# Mus musculus Myo6, Unconventional myosin-VI [Q64331] (entries 1 to 181 of 363)

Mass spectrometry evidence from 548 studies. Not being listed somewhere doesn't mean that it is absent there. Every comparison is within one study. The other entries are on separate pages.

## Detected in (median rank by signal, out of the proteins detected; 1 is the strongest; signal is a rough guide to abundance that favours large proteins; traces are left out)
colon epithelium (Mus musculus with Citrobacter rodentium)  #99 of 6300 (1 study)
forebrain  #120 of 7600 (1 study)
glomeruli  #170 of 9700 (1 study)
podocytes  #150 of 5500 (2 studies, 64 to 230)
intestinal villus  #68 of 1000 (1 study)
colon epithelial cells  #170 of 5800 (4 studies, 130 to 560)
distal colon  #220 of 6000 (1 study)
cortical astrocytes  #210 of 3900 (2 studies, 97 to 320)
gastric epithelial cells  #230 of 4400 (1 study)
proximal colon  #270 of 5900 (1 study)
kidney glomerulus  #330 of 8800 (1 study)
thalamus  #380 of 8800 (1 study)
intestinal smooth muscle  #130 of 960 (1 study)
spinal cord stem cell cultures  #300 of 4900 (1 study)
lens fiber cells  #220 of 2300 (1 study)
liver sinusoidal endothelial cells  #370 of 6500 (1 study)
kidney tubules  #380 of 6100 (2 studies, 330 to 420)
B16 cells  #360 of 5600 (1 study)
glomerular endothelial cells  #310 of 4000 (1 study)
spinal cord neural stem cells  #360 of 5400 (1 study)
liver endothelial cells  #330 of 4100 (1 study)
hippocampal slice culture  #230 of 1800 (1 study)
cortical cultures  #390 of 4200 (1 study)
intestinal crypt (Paneth cell-enriched)  #200 of 1000 (1 study)
kidney  #430 of 4800 (28 studies, middle half 220 to 600)
neural stem cells  #400 of 4000 (3 studies, 96 to 3900)
intestinal organoids  #420 of 4600 (3 studies, 330 to 780)
mesangial cells  #380 of 3500 (1 study)
neural retina  #520 of 6200 (2 studies, 350 to 700)
NSC-34 cells  #530 of 6300 (1 study)
iKras PDAC cells  #480 of 5100 (1 study)
intestinal crypts  #420 of 3800 (2 studies, 320 to 530)
sperm  #460 of 4200 (3 studies, 120 to 1300)
intestine  #650 of 7600 (3 studies, 350 to 1300)
cortical cultures (Mus musculus with Human alphaherpesvirus 1)  #510 of 4100 (1 study)
Paneth cells (Mus musculus with Salmonella enterica)  #540 of 4600 (1 study)
colonic mucus  #320 of 1500 (1 study)
lens  #460 of 3100 (2 studies, 290 to 630)
MH22a cells  #660 of 6300 (1 study)
Paneth cells  #560 of 4600 (1 study)
cortical GFP-negative cells  #590 of 4700 (1 study)
jejunum  #580 of 4500 (4 studies, 260 to 860)
alveolar type 2 cells  #530 of 3700 (1 study)
colon (Mus musculus with Citrobacter rodentium)  #620 of 4700 (1 study)
large intestine  #770 of 7300 (1 study)
glomerulus  #590 of 4200 (5 studies, 160 to 680)
colon  #540 of 3400 (11 studies, middle half 450 to 1100)
cecum  #600 of 4200 (1 study)
ileum  #370 of 1600 (3 studies, 220 to 760)
kidney (Mus musculus with Mouse kidney parvovirus)  #430 of 2100 (1 study)
retina  #580 of 3800 (14 studies, middle half 340 to 1000)
mini-oocytes  #760 of 6000 (1 study)
astrocytes  #830 of 6800 (2 studies, 550 to 1100)
intestinal epithelial cells  #870 of 7300 (1 study)
full-grown oocytes  #620 of 3200 (2 studies, 560 to 680)
pancreatic islets  #840 of 5500 (7 studies, 490 to 1400)
MIN6 cells  #860 of 5600 (2 studies, 830 to 890)
cortico-hippocampal neurons  #720 of 3800 (1 study)
B16-F10 cells  #1000 of 7400 (1 study)
colon absorptive progenitor cells  #480 of 1600 (1 study)
colon enterocytes  #470 of 1500 (1 study)
spinal cord  #720 of 3300 (4 studies, 430 to 1400)
germinal vesicle oocytes  #780 of 3800 (2 studies, 700 to 870)
embryo head  #1100 of 7400 (1 study)
kidney cortex  #540 of 1700 (2 studies, 530 to 550)
late 2-cell embryo  #950 of 5200 (2 studies, 850 to 1000)
small intestine epithelium  #860 of 4200 (2 studies, 630 to 1100)
small intestine  #1000 of 6000 (2 studies, 890 to 1200)
lung fibroblasts  #1200 of 7100 (1 study)
MII oocytes  #870 of 3800 (4 studies, 320 to 1100)
prefrontal cortex  #1100 of 5600 (4 studies, 650 to 1400)
hypothalamus  #1100 of 6300 (5 studies, 620 to 2000)
late 1-cell embryo  #1000 of 5200 (2 studies, 940 to 1100)
lung endothelial cells  #440 of 900 (1 study)
olfactory bulb  #880 of 3600 (3 studies, 360 to 990)
submandibular gland  #920 of 3900 (1 study)
cornea  #470 of 1000 (2 studies, 430 to 510)
colon crypt stem cells  #600 of 1600 (1 study)
mixed forebrain culture  #880 of 3300 (1 study)
lung  #1100 of 5700 (19 studies, middle half 820 to 1600)
cerebral microvessels  #740 of 2300 (1 study)
cortical thymic epithelial cells  #850 of 2900 (1 study)
pancreatic cancer cells  #1300 of 7100 (1 study)
cancer-associated fibroblasts  #1200 of 5500 (1 study)
embryo  #1200 of 5400 (2 studies, 940 to 1500)
oocytes  #750 of 2000 (7 studies, 300 to 1900)
skin  #1200 of 5400 (2 studies, 520 to 1900)
4-cell embryo  #690 of 1700 (4 studies, 640 to 1000)
2-cell embryo  #720 of 1800 (2 studies, 700 to 750)
nucleus pulposus  #1100 of 4300 (1 study)
hepatocytes  #1200 of 4900 (4 studies, 370 to 3700)
brain  #1300 of 5400 (39 studies, middle half 670 to 1900)
abscess interface (Mus musculus with Staphylococcus aureus)  #800 of 2200 (1 study)
sublingual gland  #1100 of 3900 (1 study)
reprogrammed hepatocytes  #1100 of 3800 (1 study)
1-cell embryo  #800 of 2000 (2 studies, 780 to 810)
8-cell embryo  #780 of 1900 (4 studies, 660 to 1000)
striatum  #1300 of 5700 (7 studies, 340 to 2500)
frontal cortex  #1300 of 5400 (2 studies, 1300 to 1400)
colon tuft cells  #530 of 830 (1 study)
tear fluid  #670 of 1300 (2 studies, 630 to 720)
testis  #1300 of 5200 (9 studies, middle half 1000 to 2200)
saliva  #980 of 2700 (1 study)
paw skin  #1600 of 6900 (2 studies, 1500 to 1600)
subcutaneous adipose tissue  #1800 of 8700 (1 study)
cornea (Mus musculus with Homo sapiens)  #570 of 830 (1 study)
liver  #1400 of 5100 (75 studies, middle half 1100 to 2000)
metaphase II oocytes  #810 of 1600 (1 study)
colon secretory progenitor cells  #680 of 1100 (1 study)
hippocampal neurons  #1700 of 7300 (2 studies, 1600 to 1800)
kidney medullary cells  #1300 of 4200 (1 study)
fetal liver HSPCs  #1300 of 3800 (1 study)
cortical neurons (Mus musculus with West Nile virus)  #1400 of 4800 (1 study)
brain endothelial cells  #1400 of 4300 (5 studies, 1200 to 1900)
morula  #1000 of 2400 (4 studies, 830 to 2200)
medial prefrontal cortex  #1000 of 2400 (1 study)
neural progenitor cells  #1000 of 2400 (3 studies, 640 to 4700)
ventral tegmental area  #1200 of 3200 (1 study)
lung tumor  #1500 of 5000 (2 studies, 1200 to 1800)
stomach  #1900 of 7700 (3 studies, 870 to 2000)
hippocampus  #1500 of 4500 (36 studies, middle half 940 to 1700)
ileum (Mus musculus with Schistosoma mansoni)  #730 of 1100 (1 study)
ovary  #1900 of 6900 (2 studies, 930 to 2800)
cerebellum  #1400 of 3600 (11 studies, middle half 990 to 1700)
suprachiasmatic nucleus  #880 of 1500 (1 study)
fibroblasts  #1800 of 6400 (2 studies, 1200 to 2500)
epididymal white adipose tissue  #1700 of 5500 (4 studies, 750 to 2400)
cerebral cortex  #1600 of 4800 (14 studies, middle half 1200 to 2200)
brainstem  #1600 of 5000 (2 studies, 1600 to 1700)
AML12 cells  #1500 of 4100 (3 studies, 340 to 1700)
tendon  #1300 of 3000 (2 studies, 830 to 1800)
pericytes  #1700 of 5000 (1 study)
back skin dermis  #1100 of 1900 (1 study)
corpus callosum  #1800 of 5100 (2 studies, 1100 to 2400)
ear dermis  #1100 of 2000 (1 study)
MutuDC cells  #2000 of 6400 (1 study)
circle of Willis  #1600 of 4000 (1 study)
oocytes and preimplantation embryos  #1300 of 2600 (1 study)
pancreas  #2100 of 7000 (3 studies, 440 to 2300)
diaphragm  #2000 of 6100 (1 study)
Hepa 1-6 cells  #2300 of 7800 (1 study)
alveolar macrophages  #1700 of 4000 (1 study)
ML-1 cells  #2200 of 7000 (1 study)
liver-recruited macrophages  #1800 of 4600 (1 study)
NIH-3T3 cells  #2000 of 5300 (4 studies, 1800 to 2500)
visceral adipose tissue  #2100 of 6300 (2 studies, 1900 to 2400)
dentate gyrus  #1700 of 3800 (2 studies, 1500 to 1900)
quadriceps muscle  #1800 of 4000 (1 study)
spleen  #2300 of 7000 (8 studies, middle half 2000 to 4400)
kidney abscess (Mus musculus with Staphylococcus aureus)  #1300 of 2100 (1 study)
cardiac endothelial cells  #1300 of 2100 (1 study)
urine  #1300 of 2000 (1 study)
TtT/GF cells  #1300 of 2000 (1 study)
heart left ventricle  #2100 of 5100 (1 study)
bEnd.3 cells  #2200 of 5300 (2 studies, 1300 to 3000)
gonadal white adipocytes  #2600 of 7600 (1 study)
pancreatic cancer organoids  #2100 of 5100 (1 study)
back skin  #1800 of 3600 (1 study)
thoracic aorta  #2700 of 7900 (1 study)
lung neutrophils  #1900 of 3800 (1 study)
adipose tissue  #2500 of 6500 (1 study)
gonadal adipose tissue  #2500 of 6400 (1 study)
sciatic nerve  #2500 of 6400 (5 studies, 740 to 2900)
cortex  #2300 of 5400 (2 studies, 1400 to 3200)
embryonic fibroblasts  #2600 of 6600 (14 studies, middle half 1800 to 3600)
calvarial osteoblasts  #2300 of 4800 (1 study)
LLC cells  #2400 of 5500 (1 study)
forepaw  #2000 of 3500 (1 study)
E0771 cells  #2600 of 6000 (1 study)
C2C12 cells  #2900 of 7200 (1 study)
brown adipose tissue  #2400 of 4700 (8 studies, middle half 920 to 2900)
cardiac outflow tract  #2800 of 6200 (1 study)
lung adenocarcinoma cells  #2700 of 5500 (1 study)
hepatoma cells  #3300 of 8600 (1 study)
dorsal root ganglion  #3200 of 7900 (3 studies, 1400 to 3300)
tenocytes  #2900 of 6200 (1 study)
skin fibroblasts  #2700 of 5400 (1 study)
spermatocytes  #3100 of 7000 (1 study)
mIMCD-3 cells  #2600 of 5100 (2 studies, 1800 to 3400)
blastocyst  #2500 of 4400 (3 studies, 2100 to 2800)
cortical neurons  #2800 of 5500 (7 studies, 1000 to 3500)